Proteins in leaves of well-watered African rice (Oryza glaberrima cv. CG14) (1 to 221 of 1326)

Oryza glaberrima is the rice species domesticated independently in West Africa. CG14 is a cultivar with a sequenced genome. Leaves were collected from well-watered greenhouse-grown plants that served as controls in a drought experiment.

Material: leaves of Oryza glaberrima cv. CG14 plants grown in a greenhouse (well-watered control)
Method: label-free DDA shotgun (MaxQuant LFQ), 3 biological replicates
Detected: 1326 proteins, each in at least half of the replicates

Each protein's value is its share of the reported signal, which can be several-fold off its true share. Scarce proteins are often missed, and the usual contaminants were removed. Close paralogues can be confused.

rbcL (Ribulose bisphosphate carboxylase large chain) [A0A0U1X018]: 7%; RBCS1 (Ribulose bisphosphate carboxylase small subunit, chloroplastic 2) [P18566]: 5.3%; atpA (ATP synthase subunit alpha, chloroplastic) [A0A0U1WME5]: 3.1%; Q10EJ0 (H(+)-transporting two-sector ATPase): 3%; ALDP (Fructose-bisphosphate aldolase, chloroplastic) [Q40677]: 2.8%; A0A0E0CUM8 (Glyceraldehyde-3-phosphate dehydrogenase): 2.3%; A0A0D3ERP4 (Carbonic anhydrase): 2.2%; RCA (Rubisco activase alpha isoform) [A0A173G4L7]: 2.2%; Os05g0496200 (Phosphoglycerate kinase) [A0A0P0WP33]: 2%; Os06g0133800 (Os06g0133800 protein) [I1PZA0]: 1.8%; Os01g0501800 (33 kDa subunit of oxygen evolving system of photosystem II) [Q943W1]: 1.6%; OsI_35663 (Chlorophyll a-b binding protein, chloroplastic) [I1QYW3]: 1.4%; CAB2R (Chlorophyll a-b binding protein 2, chloroplastic) [P12331]: 1.1%; psbC (Photosystem II CP43 reaction center protein) [P0C367]: 1.1%; psbB (Photosystem II CP47 reaction center protein) [P0C362]: 1%; GLN2 (Glutamine synthetase, chloroplastic) [P14655]: 0.97%; Os04g0459500 (Glyceraldehyde-3-phosphate dehydrogenase) [Q7X8A1]: 0.97%; tufA (Elongation factor Tu) [Q8W2C3]: 0.91%; I1P3C7 (Phosphoribulokinase): 0.91%; GLO5 (Glycolate oxidase 5) [Q6YT73]: 0.89%; Os07g0544800 (Oxygen-evolving enhancer protein 3, chloroplastic) [Q0D5P8]: 0.85%; P0429G06.10 (Glycine cleavage system P protein) [Q69X42]: 0.78%.
A0A0E0MLT4 (NAD-dependent epimerase/dehydratase domain-containing protein): 0.77%; RCABP69 (Chlorophyll a-b binding protein, chloroplastic) [Q6Z411]: 0.73%; A0A0E0L702 (RuBisCO large subunit-binding protein subunit beta, chloroplastic): 0.73%; Q10D67 (Serine hydroxymethyltransferase): 0.72%; OJ1351_C05.112 (Chloroplast 23 kDa polypeptide of photosystem II) [Q8GTK4]: 0.69%; A0A0E0MLB8 (RuBisCO large subunit-binding protein subunit alpha): 0.67%; GLU (Ferredoxin-dependent glutamate synthase, chloroplastic) [Q69RJ0]: 0.66%; OsI_14458 (Chloroplast sedoheptulose-1,7-bisphosphatase) [Q84JG8]: 0.63%; psaB (Photosystem I P700 chlorophyll a apoprotein A2) [P0C358]: 0.63%; psaA (Photosystem I P700 chlorophyll a apoprotein A1) [Q6ENH4]: 0.57%; B1370C05.18-1 (Os02g0101500 protein) [Q6YU90]: 0.52%; Os06g0608700 (Fructose-bisphosphate aldolase) [Q69V57]: 0.52%; A0A0E0KG01 (Chlorophyll a-b binding protein, chloroplastic): 0.52%; BAS1 (2-Cys peroxiredoxin BAS1, chloroplastic) [Q6ER94]: 0.52%; B8BHM5 (Uncharacterized protein): 0.51%; REFA1 (Elongation factor 1-alpha) [O64937]: 0.51%; Os08g0502700 (Os08g0502700 protein) [Q6ZFI6]: 0.51%; Q7M1Y7 (Photosystem II oxygen-evolving complex protein 2): 0.5%; PSBS1 (Photosystem II 22 kDa protein 1, chloroplastic) [Q943K1]: 0.49%; P0569E11.2-1 (Os09g0535000 protein) [Q69K00]: 0.49%; Os04g0457000 (Chlorophyll a-b binding protein, chloroplastic) [Q7XV11]: 0.49%; OsJ_24033 (Putative Photosystem I reaction center subunit IV) [Q6Z3V7]: 0.48%.
LOC_Os03g17070 (ATP synthase B chain, chloroplast, putative, expressed) [Q84PA4]: 0.46%; Os04g0623800 (Aminomethyltransferase) [Q7XPR2]: 0.46%; GLO1 (Glycolate oxidase 1) [Q10CE4]: 0.44%; ATPB (ATP synthase subunit beta, mitochondrial) [Q01859]: 0.43%; PSI-F (Photosystem-1 F subunit) [Q9ZSU5]: 0.42%; OsJ_17967 (Uncharacterized protein) [I1PU83]: 0.42%; PETE (Plastocyanin, chloroplastic) [Q0DFC9]: 0.41%; P0580A11.134 (Os07g0513000 protein) [Q84NW1]: 0.41%; petB (Cytochrome b6) [A0A1W5HQC7]: 0.39%; P0585H11.115 (Os07g0108300 protein) [Q69UU3]: 0.39%; A0A0E0K8C6 (Catalase): 0.39%; OsI_37722 (Photosystem I reaction center subunit N, chloroplastic) [B8BNI3]: 0.38%; Os01g0328700 (Dihydrolipoyl dehydrogenase) [I1NMR3]: 0.37%; UGP (UTP--glucose-1-phosphate uridylyltransferase) [Q93X08]: 0.36%; Os03g0267300 (Fructose-1,6-bisphosphatase, chloroplastic) [O64422]: 0.36%; Os08g0560900 (Chloroplast photosystem I reaction center subunit II-like protein) [Q84PB4]: 0.36%; OJ1664_D08.107 (NAD-dependent epimerase/dehydratase domain-containing protein) [I1Q912]: 0.35%; GAPC2 (Glyceraldehyde-3-phosphate dehydrogenase 2, cytosolic) [Q7FAH2]: 0.34%; Os04g0490800 (OSJNBa0076N16.12 protein) [Q7X7H3]: 0.33%; OsI_29063 (Enoyl reductase (ER) domain-containing protein) [A2YUR3]: 0.33%; LOC_Os03g56280 (Malate dehydrogenase) [Q7XZW5]: 0.31%; OsI_04340 (Histone H4) [A2WWR4]: 0.31%.
TPI (Triosephosphate isomerase, cytosolic) [P48494]: 0.31%; A0A0E0EN70 (Cytochrome f): 0.29%; A2XVY3 (Elongation factor G, chloroplastic): 0.29%; psaC (Photosystem I iron-sulfur center) [P0C359]: 0.29%; OsI_19308 (NAD(P)-binding domain-containing protein) [B8AW41]: 0.29%; PRXIIE-2 (Peroxiredoxin-2E-2, chloroplastic) [Q7F8S5]: 0.29%; TRXM (Thioredoxin M5, chloroplastic) [Q9ZP20]: 0.28%; LFNR2 (Ferredoxin--NADP reductase, leaf isozyme 2, chloroplastic) [Q6ZFJ3]: 0.28%; A0A0E0MKU8 (Clp R domain-containing protein): 0.27%; APX8 (Probable L-ascorbate peroxidase 8, chloroplastic) [Q69SV0]: 0.27%; Q69JX7 (Ribonuclease 3): 0.27%; FTSH2 (ATP-dependent zinc metalloprotease FTSH 2, chloroplastic) [Q655S1]: 0.26%; A0A0E0LM43 (Cytochrome b6-f complex iron-sulfur subunit): 0.25%; Q6H4L2 (Elongation factor 2): 0.24%; A0A0E0MID1 (Uncharacterized protein): 0.24%; Os01g0978100 (Cysteine synthase) [Q5JNB0]: 0.23%; ADI1 (Ferredoxin-1, chloroplastic) [Q0J8M2]: 0.23%; atpF (ATP synthase subunit b, chloroplastic) [P0C2Z0]: 0.22%; B8AXB4 (glutathione transferase): 0.22%; ACT1 (Actin-1) [A2XLF2]: 0.21%; Os12g0624000/Os12g0623900 (5-methyltetrahydropteroyltriglutamate--homocysteine methyltransferase 2) [Q2QLY4]: 0.21%; PETs (Polyprotein of EF-Ts, chloroplastic) [Q2QP54]: 0.21%.
P0534H07.29-2 (Putative ribose-5-phosphate isomerase) [Q6ZEZ1]: 0.21%; SODCP (Superoxide dismutase [Cu-Zn], chloroplastic) [P93407]: 0.2%; RPS19A (Small ribosomal subunit protein eS19) [P40978]: 0.2%; Cab26 (Chlorophyll a-b binding protein, chloroplastic) [Q9ZSU0]: 0.2%; OsI_21320 (Ferredoxin--NADP reductase, leaf isozyme 1, chloroplastic) [A2Y8E0]: 0.2%; Os10g0478200 (Malate dehydrogenase, cytoplasmic) [Q7XDC8]: 0.2%; Os07g0562700 (Chlorophyll a-b binding protein, chloroplastic) [Q6ZF30]: 0.19%; Os02g0750100 (Os02g0750100 protein) [Q6Z8K7]: 0.19%; FTSH1 (ATP-dependent zinc metalloprotease FTSH 1, chloroplastic) [Q5Z974]: 0.19%; A2YS77 (Photosystem II 10 kDa polypeptide, chloroplastic): 0.19%; psbE (Cytochrome b559 subunit alpha) [P0C368]: 0.18%; P0528E04.36-1 (Chaperonin) [Q69Y99]: 0.18%; GDCSH (Glycine cleavage system H protein, mitochondrial) [A3C6G9]: 0.18%; OSJNBb0033N16.5 (Os03g0712700 protein) [Q9AUQ4]: 0.17%; ENO1 (Enolase) [Q42971]: 0.17%; A0A0E0JWV2 (Chlorophyll a-b binding protein, chloroplastic): 0.17%; GER5 (Germin-like protein 8-14) [Q6ZBZ2]: 0.17%; Os06g0196300 (Peroxiredoxin Q, chloroplastic) [P0C5D5]: 0.17%; OJ1767_D02.15-2 (Os02g0768600 protein) [Q6ZGJ8]: 0.16%; psbA (Photosystem II protein D1) [P0C432]: 0.16%; Os08g0435900 (Chlorophyll a-b binding protein, chloroplastic) [Q6YWJ7]: 0.16%; Os08g0242700 (ACT domain-containing protein DS12, chloroplastic) [Q0J709]: 0.16%.
THI1 (Thiamine thiazole synthase, chloroplastic) [Q7XXS4]: 0.15%; Os02g0794700 (Leucine aminopeptidase 2, chloroplastic) [Q6K669]: 0.15%; LOC_Os03g21560 (Os03g0333400 protein) [Q10LV7]: 0.15%; OsJ_33804 (Adenosylhomocysteinase) [I1QZZ3]: 0.14%; Os05g0574400 (Malate dehydrogenase) [Q6F361]: 0.14%; I1Q8E7 (PDZ domain-containing protein): 0.14%; GF14C (14-3-3-like protein GF14-C) [Q6ZKC0]: 0.14%; FRK2 (Fructokinase-2) [Q0J8G4]: 0.13%; Os02g0797500 (Aspartate aminotransferase) [Q6KAJ2]: 0.13%; Os04g0656100 (Plasma membrane ATPase) [Q7XPY2]: 0.13%; CHLI (Magnesium-chelatase subunit ChlI, chloroplastic) [Q53RM0]: 0.13%; RCS1 (Cysteine synthase) [Q9XEA6]: 0.13%; I1NXN0 (Phosphoglycerate kinase): 0.13%; APX4 (Probable L-ascorbate peroxidase 4, peroxisomal) [Q6ZJJ1]: 0.13%; CAB1R (Chlorophyll a-b binding protein 1, chloroplastic) [P12330]: 0.13%; Os04g0602100 (Os04g0602100 protein) [Q0JAF4]: 0.13%; CFBP1 (Fructose-1,6-bisphosphatase, cytosolic) [Q0JHF8]: 0.12%; Os06g0264800 (Os06g0264800 protein) [Q5Z6P4]: 0.12%; Os05g0595400 (Nucleoside diphosphate kinase) [Q5TKF4]: 0.12%; Os10g0462900 (60 kDa chaperonin) [Q8H903]: 0.12%; OsI_28997 (phosphoenolpyruvate carboxylase) [A2YUJ2]: 0.12%; RPE (Ribulose-phosphate 3-epimerase, chloroplastic) [Q9ZTP5]: 0.12%.
HCF136 (Photosystem II stability/assembly factor HCF136, chloroplastic) [Q5Z5A8]: 0.12%; I1QRD1 (Chloroplast 28 kDa ribonucleoprotein): 0.12%; RPS27AB (Ubiquitin-ribosomal protein eS31y fusion protein) [P51431]: 0.12%; A0A0E0MAU0 (Nucleoside diphosphate kinase): 0.11%; RAF1 (Rubisco accumulation factor 1, chloroplastic) [Q7XDY9]: 0.11%; Os02g0634500 (ATP-dependent Clp protease proteolytic subunit) [Q6H7I9]: 0.11%; Os07g0148900 (Os07g0148900 protein) [Q84PB5]: 0.11%; Q10MB2 (Small ribosomal subunit protein bS1c): 0.11%; HSP81-1 (Heat shock protein 81-1) [Q0J4P2]: 0.11%; Q5QMK7 (phosphoglycerate mutase (2,3-diphosphoglycerate-independent)): 0.11%; Os08g0557100 (Os08g0557100 protein) [Q6ZJ16]: 0.11%; LOC_Os10g35010 (Chloroplast inner envelope protein, putative, expressed) [Q7XD45]: 0.11%; Os08g0440800 (Glyceraldehyde-3-phosphate dehydrogenase) [Q6Z9G0]: 0.11%; OsI_38129 (Photosystem I reaction center subunit XI, chloroplastic) [A2ZJY0]: 0.11%; I1NZ48 (Protein THYLAKOID RHODANESE-LIKE, chloroplastic): 0.11%; CDSP32 (Thioredoxin-like protein CDSP32, chloroplastic) [Q84NN4]: 0.1%; LOC127764306 (Peroxidase) [I1NYV8]: 0.1%; Os06g0308000 (Os06g0308000 protein) [Q5Z4M6]: 0.1%; A0A0E0L2B1 (TPM domain-containing protein): 0.1%; A0A0D3HQM8 (Non-specific lipid-transfer protein): 0.1%; LOC_Os03g36750 (HAD-superfamily hydrolase, subfamily IA, variant 3 containing protein, expressed) [Q10I42]: 0.098%; OJ1065_B06.19-1 (Chlorophyll a-b binding protein, chloroplastic) [Q6ZL95]: 0.098%.
Os01g0502700 (Probable histone H2A.5) [Q94E96]: 0.097%; A0A0E0KM67 (sulfate adenylyltransferase): 0.097%; SAM1 (S-adenosylmethionine synthase 1) [A2Y053]: 0.096%; A0A0E0FLH9 (Ferredoxin--nitrite reductase, chloroplastic): 0.096%; ZIP1 (Magnesium-protoporphyrin IX monomethyl ester [oxidative] cyclase) [Q9SDJ2]: 0.095%; LOC_Os11g42500 (Dirigent protein) [Q2R0I1]: 0.095%; Os11g0455800 (Serine hydroxymethyltransferase) [I1QZZ4]: 0.094%; Os05g0388500 (Ribosomal protein) [Q60E59]: 0.094%; I1Q355 (Vacuolar proton pump subunit B): 0.094%; A0A0E0K4I0 (ADP/ATP translocase): 0.093%; Os08g0504500 (Os08g0504500 protein) [Q6ZK86]: 0.092%; I1Q8J5 (Pyruvate kinase): 0.092%; A0A0E0E0X6 (Glutamate-1-semialdehyde 2,1-aminomutase, chloroplastic): 0.091%; Os12g0632700 (Malate dehydrogenase, glyoxysomal) [Q42972]: 0.09%; P0229B10.19-2 (Ribonuclease 3) [Q69JF3]: 0.089%; LOC_Os10g21280 (Ribulose bisphosphate carboxylase large chain, putative, expressed) [Q339G9]: 0.089%; I1QQV2 (Aquaporin): 0.086%; A0A0E0JUM6 (Catalase): 0.085%; I1NQP9 (Phosphoribulokinase/uridine kinase domain-containing protein): 0.083%; R40C1 (Ricin B-like lectin R40C1) [Q10M12]: 0.083%; DHAR2 (Probable glutathione S-transferase DHAR2, chloroplastic) [Q67UK9]: 0.081%; SUS1 (Sucrose synthase 1) [P31924]: 0.081%.
OsI_08139 (Adenosine kinase) [A2X7E9]: 0.08%; RPL12-2 (Large ribosomal subunit protein bL12c) [O22386]: 0.077%; OsJ_18396 (NAD-dependent epimerase/dehydratase domain-containing protein) [B9FI18]: 0.075%; CYP-1 (Peptidyl-prolyl cis-trans isomerase) [I0J186]: 0.074%; LOC127756223 (NAD-dependent epimerase/dehydratase domain-containing protein) [I1R5X3]: 0.074%; Os12g0548300 (Nucleoside diphosphate kinase) [A3CI79]: 0.073%; Os06g0662000 (Os06g0662000 protein) [I1Q4C4]: 0.073%; LOC_Os03g01030 (Expressed protein) [Q10T66]: 0.072%; Os05g0103200 (Peptidyl-prolyl cis-trans isomerase) [Q75M32]: 0.071%; OJ1343_B12.101 (Aldo/keto reductase family-like protein) [Q8GSK5]: 0.071%; OJ1119_A01.23-1 (Os02g0822600 protein) [Q6KA00]: 0.07%; OsI_18159 (NAD(P)-binding domain-containing protein) [I1PRT0]: 0.07%; NDKR (Nucleoside diphosphate kinase 1) [Q07661]: 0.069%; OsI_04777 (Rhodanese domain-containing protein) [B8A7P7]: 0.069%; CLPC1 (Chaperone protein ClpC1, chloroplastic) [Q7F9I1]: 0.069%; rpl16 (Large ribosomal subunit protein uL16c) [P0C443]: 0.069%; B9F342 (Peptidase M16C associated domain-containing protein): 0.068%; Os07g0662500 (Elongation factor 1-beta) [P29545]: 0.068%; Os08g0116500 (Os08g0116500 protein) [Q69UI8]: 0.068%; LOC_Os10g38710 (Glutathione S-transferase GSTU6, putative, expressed) [Q945W5]: 0.068%; Os07g0577700 (Succinate--CoA ligase [ADP-forming] subunit alpha, mitochondrial) [Q6ZL94]: 0.067%; DJA8/DJA7B/DJA7A (Chaperone protein dnaJ A8, chloroplastic) [P0DO03]: 0.066%.
A0A0E0BX91 (Histone H2B): 0.065%; LOC_Os11g13850 (Os11g0242400 protein) [Q53N80]: 0.064%; A0A0E0LQX6 (60S acidic ribosomal protein P0): 0.064%; A0A0E0E0B3 (Aldehyde dehydrogenase domain-containing protein): 0.063%; A0A0E0L5N8 (Photosystem I reaction center subunit VI): 0.063%; Os07g0570700 (Ribosome-recycling factor, chloroplastic) [A3BLC3]: 0.063%; I1QZQ9 (Mitochondrial carrier protein): 0.063%; Os02g0830100 (Os02g0830100 protein) [A0A0N7KGD8]: 0.063%; OJ1729_E01.25 (Beta-amylase) [Q6Z5B2]: 0.062%; LOC_Os03g46770 (Retrotransposon protein, putative, Ty1-copia subclass, expressed) [Q10FE5]: 0.062%; PAL (Phenylalanine ammonia-lyase) [P14717]: 0.062%; OsJ_28231 (NmrA-like domain-containing protein) [A3BVM0]: 0.062%; I1R3G2 (Translation elongation factor P/YeiP central domain-containing protein): 0.061%; LOC127779434 (ATP-grasp domain-containing protein) [I1QDG6]: 0.061%; Os05g0395000 (Os05g0395000 protein) [Q75HW4]: 0.061%; Os04g0349500 (40S ribosomal protein S8) [Q0JDZ7]: 0.061%; PIP2-7 (Probable aquaporin PIP2-7) [Q651D5]: 0.061%; LOC_Os03g08440 (40S ribosomal protein SA) [Q10QU8]: 0.061%; LOC_Os11g38260 (Harpin binding protein 1, putative, expressed) [Q2R1S1]: 0.061%; A0A0E0EZG4 (NADPH-protochlorophyllide oxidoreductase): 0.06%; VDAC2 (Mitochondrial outer membrane protein porin 2) [Q6L5I5]: 0.06%; dip3 (DIP3) [Q5WMX0]: 0.059%.
A0A0E0CR03 (Rhodanese domain-containing protein): 0.059%.

Rubisco, Calvin cycle enzymes such as phosphoribulokinase, sedoheptulose-1,7-bisphosphatase and aldolase, and components of both photosystems dominate the top of the list, as expected for green leaf tissue. Many proteins are named after their Oryza sativa orthologues because the identifications rely on sequences pooled from several Oryza species.